Sorting nexin-17 (Snx17) in Mus musculus [Q8BVL3]

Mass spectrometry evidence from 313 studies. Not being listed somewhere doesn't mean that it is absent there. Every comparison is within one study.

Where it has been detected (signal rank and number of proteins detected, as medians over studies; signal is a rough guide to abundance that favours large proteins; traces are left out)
- podocytes: #1200 of 7400 (1 study)
- liver endothelial cells: #1100 of 4100 (1 study)
- J774A.1 cells: #1600 of 5900 (1 study)
- microglia: #1700 of 6100 (8 studies, middle half 1300 to 2100)
- cultured microglia: #1800 of 7000 (1 study)
- preosteoclasts: #1700 of 5600 (1 study)
- mini-oocytes: #1800 of 6000 (1 study)
- Pfa1 cells: #1500 of 4100 (1 study)
- MEF cells: #1700 of 5100 (1 study)
- primary myoblasts: #1900 of 6000 (1 study)
- bone marrow-derived macrophages: #1900 of 6100 (9 studies, middle half 1900 to 2400)
- nucleus pulposus: #1600 of 4300 (1 study)
- full-grown oocytes: #1700 of 4200 (1 study)
- activated CD4+ T cells: #1700 of 4400 (1 study)
- inhibitory forebrain neurons: #1600 of 3800 (1 study)
- dorsal root ganglion: #2500 of 8800 (2 studies, 1100 to 3800)
- lymph node fibroblastic reticular cells: #1400 of 2800 (1 study)
- embryonic fibroblasts: #2200 of 6500 (17 studies, middle half 1900 to 2900)
- glomeruli: #2700 of 9700 (1 study)
- midbrain: #2000 of 5100 (1 study)
- spinal cord stem cell cultures: #1900 of 4900 (1 study)
- corpus callosum: #1800 of 4500 (1 study)
- C2C12 cells: #2200 of 6100 (2 studies, 1900 to 2400)
- Hoxb8-derived macrophages: #2000 of 5100 (2 studies, 1700 to 2400)
- alveolar macrophages: #1800 of 4000 (1 study)
- spinal cord macrophages: #2600 of 8400 (1 study)
- liver sinusoidal endothelial cells: #2300 of 6500 (1 study)
- cortical astrocytes: #2300 of 6500 (1 study)
- activated B cells: #2600 of 7800 (2 studies, 2100 to 3000)
- gonadal white adipocytes: #2600 of 7600 (1 study)
- dorsal root ganglion macrophages: #1300 of 1900 (1 study)
- aorta: #2100 of 4800 (1 study)
- thoracic aorta: #2700 of 7900 (1 study)
- immortalized bone marrow-derived macrophages: #2200 of 5400 (2 studies, 1200 to 3200)
- peritoneal macrophages: #2500 of 6800 (1 study)
- natural killer cells: #2100 of 4600 (2 studies, 1700 to 2500)
- blood myeloid cells: #2400 of 6000 (1 study)
- macrophages: #2300 of 5500 (2 studies, 1800 to 2900)
- hypothalamus: #2500 of 6300 (5 studies, 1900 to 3400)
- B cells: #2600 of 6800 (2 studies, 2400 to 2800)
- splenic red pulp macrophages: #2700 of 6400 (1 study)
- cardiac outflow tract: #2700 of 6200 (1 study)
- forebrain excitatory neurons: #2300 of 4700 (1 study)
- hippocampal neurons: #2900 of 7300 (2 studies, 2200 to 3600)
- nucleus accumbens: #2500 of 5400 (1 study)
- IMG microglial cells: #3000 of 7700 (2 studies, 2900 to 3100)
- sciatic nerve: #2800 of 6700 (4 studies, 440 to 3900)
- bone marrow neutrophils: #2300 of 4200 (1 study)
- glomerulus: #2700 of 6100 (3 studies, 1800 to 3400)
- subcutaneous white adipose tissue: #2700 of 6100 (3 studies, 2300 to 3500)
- N9 microglia: #2800 of 6300 (1 study)
- fibroblasts: #3100 of 7900 (1 study)
- thymus: #3100 of 7900 (2 studies, 3100 to 3200)
- subcutaneous adipose tissue: #3300 of 8700 (1 study)
- visceral adipose tissue: #3300 of 8700 (1 study)
- MIN6 cells: #3300 of 8300 (1 study)
- kidney glomerulus: #3400 of 8800 (1 study)
- peritoneal mast cells: #2500 of 4700 (1 study)
- paw skin: #3000 of 6900 (2 studies, 2600 to 3500)
- spleen B cells: #2800 of 5900 (2 studies, 2700 to 2900)
- spleen: #3200 of 7800 (8 studies, middle half 2700 to 3400)
- cerebellum: #2900 of 6300 (6 studies, 1900 to 3700)
- peripheral nerve: #2000 of 2900 (1 study)
- kidney: #2800 of 5800 (18 studies, middle half 2600 to 3000)
- MutuDC cells: #3100 of 6400 (1 study)
- tenocytes: #3000 of 6200 (1 study)
- NIH-3T3 cells: #3000 of 6200 (4 studies, 2400 to 3700)
- cardiomyocytes: #2900 of 5500 (1 study)
- cytotoxic T cells: #3100 of 6600 (5 studies, 2900 to 3900)
- BMA3.1A7 cells: #2900 of 5500 (1 study)
- CD8+ T cells: #3300 of 6900 (8 studies, middle half 2600 to 3600)
- small cell lung cancer cells: #3000 of 5700 (1 study)
- lung: #3300 of 7000 (9 studies, middle half 3000 to 3600)
- pancreatic cancer cells: #3300 of 7100 (1 study)
- RAW264.7 cells: #2900 of 5300 (3 studies, 2600 to 3300)
- muscle: #2400 of 3500 (1 study)
- brain: #3200 of 6600 (23 studies, middle half 2800 to 3900)
- ML-1 cells: #3300 of 7000 (1 study)
- kidney tubules: #3100 of 6100 (2 studies, 3000 to 3200)
- primary neurons: #3800 of 9200 (1 study)
- NSC-34 cells: #3200 of 6300 (1 study)
- lung neutrophils: #2600 of 4200 (1 study)
- peritoneal exudate cells: #2800 of 4700 (1 study)
- B16-F10 cells: #3500 of 7400 (1 study)
- marginal zone B cells: #2900 of 4900 (1 study)
- splenic marginal zone B cells: #2900 of 4900 (1 study)
- Hoxb8-derived neutrophils: #2600 of 3900 (1 study)
- thalamus: #3900 of 8800 (1 study)
- heart left ventricle: #3000 of 5100 (1 study)
- T-cell blasts: #2700 of 4100 (1 study)
- hippocampus: #3300 of 6300 (16 studies, middle half 2700 to 4000)
- pancreatic islets: #3600 of 7200 (4 studies, 3100 to 3800)
- MH22a cells: #3400 of 6300 (1 study)
- Hepa 1-6 cells: #3300 of 6100 (2 studies, 3000 to 3600)
- muscle stem cells: #3300 of 5900 (2 studies, 3200 to 3300)
- γδT17 cells: #3300 of 6100 (1 study)
- brain endothelial cells: #3400 of 6400 (2 studies, 3300 to 3500)
- bone marrow: #3700 of 7600 (2 studies, 3200 to 4300)
- forebrain: #3700 of 7600 (1 study)
- retina: #3700 of 7300 (3 studies, 2700 to 4700)
- calvarial osteoblasts: #3000 of 4800 (1 study)
- blood progenitor cells: #3900 of 8300 (1 study)
- somites: #3800 of 7500 (1 study)
- heart: #3400 of 5900 (5 studies, 2500 to 4000)
- liver: #3500 of 6300 (24 studies, middle half 3300 to 4000)
- BV-2 cells: #3800 of 7100 (2 studies, 3500 to 4000)
- anterior presomitic mesoderm: #3900 of 7500 (1 study)
- skeletal muscle: #3900 of 7500 (2 studies, 3800 to 4000)
- soleus muscle: #3100 of 4800 (1 study)
- left ventricle: #3200 of 5000 (2 studies, 2800 to 3600)
- liver-recruited macrophages: #3100 of 4600 (1 study)
- ovary: #3800 of 6900 (2 studies, 3700 to 3900)
- cortex: #3700 of 6700 (1 study)
- Neuro-2a cells: #3900 of 7200 (2 studies, 3100 to 4700)
- cortical neurons: #3500 of 6000 (3 studies, 2800 to 3700)
- Hoxb8 progenitor cells: #3200 of 4800 (1 study)
- adipose tissue: #3700 of 6500 (1 study)
- pancreas: #4000 of 7400 (2 studies, 2700 to 5300)
- Th2 cells: #3900 of 7100 (1 study)
- bEnd.3 cells: #3400 of 5300 (2 studies, 2900 to 3800)
- E0771 cells: #3600 of 6000 (1 study)
- gonadal adipose tissue: #3700 of 6400 (1 study)
- colon: #4000 of 7500 (5 studies, 1900 to 4500)
- embryo: #3500 of 5700 (1 study)
- CD4+ T cells: #4000 of 7200 (4 studies, 3600 to 4900)
- leukemia stem cells: #3700 of 6100 (2 studies, 2500 to 4800)
- colon epithelial cells: #4200 of 7700 (1 study)
- stomach: #4100 of 7700 (3 studies, 4000 to 4300)
- cerebral cortex: #3900 of 6800 (7 studies, 2500 to 4800)
- embryonic stem cells: #3700 of 6000 (8 studies, middle half 3200 to 4300)
- lung adenocarcinoma cells: #3500 of 5500 (1 study)
- brown adipose tissue: #3700 of 6000 (4 studies, 3000 to 4300)
- striatum: #3700 of 6100 (4 studies, 2000 to 4300)
- intestinal epithelial cells: #4100 of 7300 (1 study)
- intestine: #4300 of 7800 (2 studies, 4100 to 4500)
- head: #3700 of 5800 (1 study)
- T cells: #4000 of 6800 (2 studies, 3700 to 4200)
- iKras PDAC cells: #3500 of 5100 (1 study)
- prefrontal cortex: #3800 of 6200 (1 study)
- mIMCD3 cells: #3600 of 5400 (1 study)
- posterior presomitic mesoderm: #4200 of 7400 (1 study)
- bone marrow inflammatory monocytes: #4100 of 6700 (1 study)
- embryo head: #4300 of 7400 (1 study)
- large intestine: #4300 of 7300 (1 study)
- CGR8 cells: #4000 of 6000 (1 study)
- small intestine: #4000 of 6000 (2 studies, 3400 to 4600)
- diaphragm: #4100 of 6100 (1 study)
- ileum: #4200 of 6100 (1 study)
- distal colon: #4200 of 6000 (1 study)
- mast cells: #4400 of 6600 (1 study)
- hematopoietic progenitor cells: #4400 of 6600 (1 study)
- spermatogonia: #4900 of 7300 (1 study)
- hepatoma cells: #5400 of 8600 (1 study)
- testis: #5500 of 8400 (3 studies, 4400 to 5600)

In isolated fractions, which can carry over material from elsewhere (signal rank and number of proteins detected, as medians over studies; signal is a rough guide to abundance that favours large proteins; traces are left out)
- liver, extracellular matrix: #480 of 2800 (1 study)
- bone marrow-derived macrophages, phagosomes: #430 of 2100 (1 study)
- lung, extracellular vesicles: #820 of 3600 (1 study)
- brain endothelial cells, extracellular vesicles: #1300 of 4900 (1 study)
- C2C12 cells, cytoplasm: #2000 of 6900 (1 study)
- hippocampus, cytosol: #2200 of 7800 (1 study)
- bone marrow, cytoplasm: #2100 of 7300 (1 study)
- brain microvessels, microvascular fragments: #2500 of 9100 (1 study)

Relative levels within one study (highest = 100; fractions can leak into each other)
- cultured microglia 100, microglia 89, BV-2 cells 26
- dorsal root ganglion 100, dorsal spinal cord 24, paw skin 19, sciatic nerve 15
- fractions of neural stem cells: cytosol 100, whole 92, nucleus 42
- fractions of 4T1 cells: small extracellular vesicles 100, motile vesicles 40, blebbisomes 34, large extracellular vesicles 29, down to 2800 g pellet 13

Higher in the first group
- membrane fraction of bone marrow cells from INR leukemic mice co-cultured with bone marrow endothelial cells | Compound 27 Elovl1 inhibitor (7 days) vs vehicle | 1.8-fold (n=3)
- primary CD4+ T cells from mice transduced with an empty vector | CD3/CD28 activation for 48 h vs non-stimulated, empty vector | 1.6-fold (n=4)
- epididymal visceral white adipose tissue of mice | 8 weeks high-fat diet vs 8 weeks regular chow | 2-fold (n=5)
- epididymal visceral white adipose tissue of mice | 4 weeks high-fat diet then 4 weeks chow vs 8 weeks regular chow | 1.9-fold (n=5)
- decellularized and ECM-enriched liver of C57BL/6 mice | MC38 liver metastases vs intact liver | 12-fold (n=4)
- quiescent primary lung fibroblasts from mice, grown to confluence in culture | 32 °C vs 37 °C, both in 350 mOsm/l medium | 1.4-fold (n=2)
- cultured primary mouse mast cells | IgE and IL-4 vs untreated | 1.6-fold (n=4)
- cultured primary mouse mast cells | IL-4 and IL-33 vs untreated | 2-fold (n=4)
- cultured primary mouse mast cells | IgE, IL-4 and IL-33 vs untreated | 1.9-fold (n=4)
- oocyte-like cells (mini-oocytes) induced in culture from mouse embryonic stem cells vs fully grown oocytes collected from ovaries of mice | 8F mini-oocytes (day 21) vs in vivo fully grown oocytes | 1.8-fold (n=3)
- pancreatic islets of female mice | beta-cell Vps41 knockout vs floxed control | 1.6-fold (n=3)
- sorted male germ cells from mouse testis | early pachytene vs zygotene spermatocytes | quantified only in Early pachytene (n=3)

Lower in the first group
- splenic CD23+ B cells from mice, purified and stimulated in vitro | TLR9 ligand added vs none, in wild-type B cells stimulated with anti-IgM and anti-CD40 | 1.3-fold (n=4)
- splenic CD23+ B cells from mice, purified and stimulated in vitro | TLR9 ligand added vs none, in Rock1 knockout B cells stimulated with anti-IgM and anti-CD40 | 1.3-fold (n=4)
- B cells purified from lymph nodes of adult C57BL/6 mice | anti-CD40 + IL-4 (40 h) vs naive | 1.7-fold (n=3)
- B cells purified from lymph nodes of adult C57BL/6 mice | anti-IgM + anti-CD40 (40 h) vs naive | 1.8-fold (n=3)
- B cells purified from lymph nodes of adult C57BL/6 mice | anti-IgM + anti-CD40 + IL-4 (40 h) vs naive | 2.5-fold (n=3)
- B cells purified from lymph nodes of adult C57BL/6 mice | anti-IgM + IL-4 (40 h) vs naive | 2-fold (n=3)
- mouse Ba/F3 cells expressing FLT3-ITD with the insertion in the juxtamembrane domain | quizartinib (24 h) vs untreated | 1.5-fold (n=4)
- bone marrow-derived macrophages from mice | LPS (24 h) vs untreated, wild type | 1.8-fold (n=3)
- bone marrow-derived macrophages from mice | LPS (48 h) vs untreated, wild type | 2.4-fold (n=3)
- brown adipose tissue of adult male C57BL/6J mice | diet-induced obesity (high-fat diet) vs normal chow control | quantified only in chow control (n=6)
- mouse embryonic fibroblasts and early iPSC colonies during reprogramming with Yamanaka factors | day 3 vs day 0 of reprogramming, wild-type | 1.7-fold (n=3)
- mouse embryonic fibroblasts | 1.5 mM IMT (48 h) vs untreated control | 1.6-fold (n=4)
- epiblast-like cells differentiated for 48 h from mouse J1 embryonic stem cells vs naive mouse J1 embryonic stem cells cultured in 2i/LIF | epiblast-like cells (48 h differentiation) vs naive embryonic stem cells, both wild type | 2-fold (n=3)
- primary hepatocytes isolated from mouse liver, cultured | Lrrc58 siRNA A vs scramble siRNA | 1.7-fold (n=5)
- CD11b-positive microglia isolated from cerebrum of mice | APP NL-G-F knock-in vs wild type, 12 months old | 1.7-fold (n=3)
- MutuDC dendritic cell line from mouse | CpG vs mock | 1.6-fold (n=3)
- sorted male germ cells from mouse testis | zygotene vs leptotene spermatocytes | quantified only in Leptotene (n=3)

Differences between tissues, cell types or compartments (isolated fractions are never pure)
- extracellular vesicles from mouse 4T1 breast cancer cells | MoVes vs small EVs | 2.2-fold lower (n=3)
- Mus musculus | cerebellum vs frontal cortex | 1.7-fold higher (n=8)
- Mus musculus | dorsal spinal cord vs dorsal root ganglia | 4.1-fold lower (n=6)
- Mus musculus | kidney vs brain | 1.3-fold higher (n=2)
- Mus musculus nuclear extract | kidney vs liver, ZT10 | 3.7-fold higher (n=3)
- mouse neural stem cells | nucleus vs whole cell input | 2.2-fold lower (n=4)
- mouse neural stem cells | nucleus vs cytosol | 2.4-fold lower (n=4)
- Mus musculus T-cell blasts | TIS vs parental cell lysate | 6.1-fold higher (n=3)

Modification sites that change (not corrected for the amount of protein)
- S325 phosphorylation (Q8BVL3): mouse 3T3-L1 adipocytes differentiated in culture | insulin (100 nM, 10 min) vs no insulin, in control cells | 2.2-fold higher (n=6)
- S331 phosphorylation (Q8BVL3): mouse 3T3-L1 adipocytes differentiated in culture | chronic insulin vs untreated, both insulin-stimulated | 1.5-fold lower (n=4)
- S331 phosphorylation (Q8BVL3): mouse 3T3-L1 adipocytes differentiated in culture | dexamethasone vs untreated, both insulin-stimulated | 1.7-fold lower (n=4)
- S331 phosphorylation (Q8BVL3): mouse 3T3-L1 adipocytes differentiated in culture | dexamethasone vs untreated, both unstimulated | 1.9-fold lower (n=4)
- S409 phosphorylation (Q8BVL3): mouse Ba/F3 cells expressing FLT3-ITD with the insertion in the juxtamembrane domain | quizartinib (24 h) vs untreated | 3-fold lower (n=4)
- S409 phosphorylation (Q8BVL3): quiescent primary lung fibroblasts from mice, grown to confluence in culture | 32 °C vs 37 °C, both in 350 mOsm/l medium | 1.4-fold lower (n=2)
- S415 phosphorylation (Q8BVL3): mouse Ba/F3 pro-B cells expressing JAK2 | JAK2 V617F vs wild-type JAK2, both untreated | 18-fold lower (n=4)
- S415 phosphorylation (Q8BVL3): mouse Ba/F3 pro-B cells expressing JAK2 | EPO vs untreated, wild-type JAK2 | 29-fold lower (n=4)
- S415 phosphorylation (Q8BVL3): mouse Ba/F3 pro-B cells expressing JAK2 V617F | Ybx1 shRNA knockdown vs non-targeting shRNA | 2.4-fold higher (n=4)
- S421 phosphorylation (Q8BVL3): 3T3-L1 adipocytes differentiated in culture from fibroblasts | insulin stimulation vs no insulin, both untreated | 1.9-fold higher (n=4)
- S421 phosphorylation (Q8BVL3): mouse Ba/F3 pro-B cells expressing JAK2 V617F | Ybx1 shRNA knockdown vs non-targeting shRNA | 3.2-fold higher (n=4)
- S437 phosphorylation (Q8BVL3): immortalised PER2::LUC mouse embryonic fibroblasts | 9 µM SP600125 (24 h) vs vehicle | 2.4-fold lower (n=4)
- S437 and/or S440 phosphorylation (Q8BVL3): mouse embryonic stem cells (E14TG2a) differentiated towards epiblast-like cells | 24 h of epiblast-like cell induction vs untreated | 4.9-fold lower (n=4)
- S437 and/or S440 phosphorylation (Q8BVL3): mouse embryonic stem cells (E14TG2a) differentiated towards epiblast-like cells | 72 h of epiblast-like cell induction vs untreated | 4-fold lower (n=4)
- T403 phosphorylation (Q8BVL3): cortex of 4-6 week-old mice | TrkC D240A;D242A knock-in vs wild type | 1.4-fold higher (n=4)